**Protein CEBPZOS (CEBPZOS), Homo sapiens**

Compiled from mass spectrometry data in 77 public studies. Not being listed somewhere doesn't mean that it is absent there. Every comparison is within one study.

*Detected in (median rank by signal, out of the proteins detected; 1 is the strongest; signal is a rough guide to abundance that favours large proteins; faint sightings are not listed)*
• SW1463 cells — #1100 of 8600 (1 study)
• subcutaneous adipose tissue — #1700 of 3900 (1 study)
• HEL cells — #2100 of 5500 (1 study)
• heart — #1900 of 4200 (1 study)
• OV231 cells — #2700 of 7200 (1 study)
• PC-3 cells — #2900 of 7600 (3 studies, 2100 to 6100)
• interventricular septum — #2600 of 5400 (1 study)
• cultured adipocytes — #2800 of 6000 (1 study)
• DAOY cells — #3200 of 7000 (1 study)
• left ventricle — #2900 of 5600 (4 studies, 2300 to 3900)
• Merkel cell carcinoma xenograft tumor (Homo sapiens with Mus musculus) — #4100 of 11000 (1 study)
• left atrium — #2900 of 5300 (1 study)
• OV81.2 cells — #3500 of 7200 (1 study)
• iPSC-derived neurons — #3400 of 6600 (1 study)
• HAP1 cells — #3700 of 7200 (3 studies, 3500 to 4200)
• PANC-1 cells — #3800 of 7600 (2 studies, 2800 to 4800)
• right atrium — #3200 of 5300 (1 study)
• HEK293 cells — #3900 of 7600 (8 studies, middle half 3600 to 4500)
• A375 cells — #4200 of 9000 (1 study)
• PEO1 cells — #3700 of 6300 (1 study)
• K562 cells — #4200 of 7700 (2 studies, 3500 to 4800)
• HEK293T cells — #4100 of 7400 (4 studies, 3600 to 6500)
• IMR-90 cells — #4100 of 7500 (1 study)
• prostate cancer organoids — #4100 of 7100 (1 study)
• RKO cells — #4100 of 7300 (1 study)
• cervical squamous cell carcinoma cells — #3900 of 6300 (1 study)
• hepatocytes — #3600 of 5200 (1 study)
• MCF-7 cells — #4400 of 7800 (1 study)
• T-ALL cells — #4500 of 7500 (1 study)
• trophectoderm-like cells — #4900 of 8600 (1 study)
• OVCAR-3 cells — #4900 of 8700 (2 studies, 3200 to 6600)
• kidney cortex — #4200 of 6200 (1 study)
• HCT116 cells — #4700 of 7800 (2 studies, 4600 to 4800)
• N/TERT-1 keratinocytes — #4400 of 6900 (1 study)
• A549 cells — #5200 of 9400 (2 studies, 4800 to 5600)
• A2780 cells — #4700 of 7600 (2 studies, 4400 to 5000)
• LNCaP cells — #5100 of 8800 (1 study)
• A549 cells (Homo sapiens with Influenza A virus) — #5100 of 8800 (2 studies, 4900 to 5300)
• induced pluripotent stem cells — #5400 of 8800 (4 studies, 4000 to 6000)
• prostate cancer cells — #5700 of 9600 (1 study)
• fibroblasts (Homo sapiens with Human betaherpesvirus 5) — #4800 of 6900 (1 study)
• SK-MEL-28 cells — #6200 of 11000 (1 study)
• PSN1 cells — #5700 of 8900 (1 study)
• iPSC-derived macrophages — #5900 of 9100 (1 study)
• prefrontal cortex — #5800 of 8500 (1 study)
• embryoid bodies — #6200 of 9500 (1 study)
• SH-SY5Y cells — #6400 of 9500 (2 studies, 6300 to 6400)
• 1321N1 cells — #7200 of 11000 (1 study)
• MDA-MB-468 cells — #7300 of 11000 (1 study)

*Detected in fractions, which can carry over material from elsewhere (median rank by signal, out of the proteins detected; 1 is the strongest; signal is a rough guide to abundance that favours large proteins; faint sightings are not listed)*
• induced pluripotent stem cells, mitochondria-enriched membranes — #500 of 3300 (1 study)

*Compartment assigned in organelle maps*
• mitochondrion — NCI-H1568 cells, NCI-H1975 cells, NCI-H727 cells

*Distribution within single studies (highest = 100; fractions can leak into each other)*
• MDA-MB-468 cells 100, MDA-MB-231 cells 60, MDA-MB-453 cells 58, HCC1599 cells 53, down to BT-549 cells 36

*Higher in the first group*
• human 22Rv1 prostate cancer cells vs human RWPE-1 benign prostate epithelial cells | 22Rv1 prostate cancer cells vs benign RWPE-1 cells, both in MEM | quantified only in 22Rv1 (n=3)
• human A375 melanoma cells | riboflavin-deficient vs 1 µM riboflavin medium, 144 h | 1.7× (n=5)
• human HEK293 cells | SDHA knockout vs control | 1.8× (n=3)
• NP-40-insoluble fraction of human IMR90 lung fibroblasts | replicative senescent vs proliferative, both ATP-supplemented | 1.6× (n=4)
• proliferative early-passage human IMR90 lung fibroblasts | Inflachromene (5 days) vs untreated | 2.6× (n=3)
• fresh-frozen tumour tissue from patients with liver or bile duct cancers | hepatocellular carcinoma vs intrahepatic cholangiocarcinoma on normal liver | 6.1× (n=6)
• in vitro differentiated human SGBS adipocytes | rosiglitazone vs DMSO (8 days) | 1.9× (n=3)
• in vitro differentiated human SGBS adipocytes | 10 µM TBBPA vs DMSO (8 days) | 1.6× (n=4)
• in vitro differentiated human SGBS adipocytes | 10 µM TBBPS vs DMSO (8 days) | 1.9× (n=4)
• in vitro differentiated human SGBS adipocytes | 10 µM TCBPA vs DMSO (8 days) | 2.1× (n=4)
• in vitro differentiated human SGBS adipocytes | 10 µM TCBPS vs DMSO (8 days) | 1.9× (n=4)
• human SH-SY5Y neuroblastoma cells | retinoic acid in 10% FBS for 6 days vs undifferentiated | 3.6× (n=3)
• human SH-SY5Y neuroblastoma cells | retinoic acid in 3% FBS for 6 days vs undifferentiated | 2.6× (n=3)
• human SH-SY5Y neuroblastoma cells | differentiation for 10 days vs undifferentiated, wild type | 2.5× (n=3)

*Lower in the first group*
• human Calu-3 lung adenocarcinoma cells | alpha variant SARS-CoV-2 (3 days) vs not infected | 1.3× (n=3)
• human HEK293 cells | BI03058451 (1 µM, 24 h) vs DMSO | 2.7× (n=3)
• human HEK293 cells | cycloheximide (100 µg/ml, 24 h) vs DMSO | 2.9× (n=3)
• human HEK293 cells | CC-885 (1 µM, 24 h) vs DMSO | 2.4× (n=3)
• human embryonic stem cell-derived skeletal muscle myotubes (GENEA016 line) differentiated in culture | testosterone, follistatin and myokine cocktail combined vs untreated | 1.9× (n=3)
• human MCF7 breast cancer cells | STARD7 shRNA knockdown vs control shRNA | 2.2× (n=3)
• human NCI-H1944 lung adenocarcinoma cells | IFN-γ (24 h) vs no IFN-γ, both with negative control siRNA | 1.4× (n=3)
• human NCI-H1944 lung adenocarcinoma cells | IFN-γ (48 h) vs no IFN-γ, both with negative control siRNA | 1.7× (n=3)
• human NCI-H1944 lung adenocarcinoma cells | IFN-γ (24 h) vs no IFN-γ, both with PTP4A1 siRNA | 1.3× (n=3)
• human NCI-H1944 lung adenocarcinoma cells | IFN-γ (48 h) vs no IFN-γ, both with PTP4A1 siRNA | 1.3× (n=3)
• human PSN1 pancreatic cancer cells | JNJ-64619178 plus indisulam (96 h) vs DMSO | 1.5× (n=8)
• human SK-MEL-2 melanoma cells | CDS2 knockout vs control sgRNA | 1.6× (n=4)
• human SW620 colorectal adenocarcinoma cells vs human SW480 colorectal adenocarcinoma cells | SW620 vs SW480 cells | 1.4× (n=3)

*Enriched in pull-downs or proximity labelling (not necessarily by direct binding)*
• anti-AGT immunoprecipitates from human HEK293 cells | AGT-Mi-expressing cells vs untransfected cells, anti-AGT pull-down | 5.9× (n=3)
• anti-FLAG pull-downs from mitochondria of human HEK293T cells | TOMM22-FLAG pull-down vs empty vector pull-down, both after tBu-PhoX crosslinking | quantified only in TOMM22-FLAG crosslinked (n=5)

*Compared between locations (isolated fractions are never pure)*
• Homo sapiens | PC3 vs 22RV1 cells, both vehicle controls in full medium | 2.8× lower (n=2)